## Sus scrofa XP_020922136.1 (acidic leucine-rich nuclear phosphoprotein 32 family member B)

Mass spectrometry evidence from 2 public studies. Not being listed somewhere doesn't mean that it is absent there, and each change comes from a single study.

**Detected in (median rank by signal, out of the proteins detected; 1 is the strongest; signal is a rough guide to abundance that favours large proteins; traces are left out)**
- muscle satellite cells | no. 610 of 2700 (1 study)
- heart | no. 870 of 1700 (1 study)

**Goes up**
- skeletal muscle of domestic pigs | DMD exon 52 deletion vs wild type, younger than 1 week | 1.8× (n=4)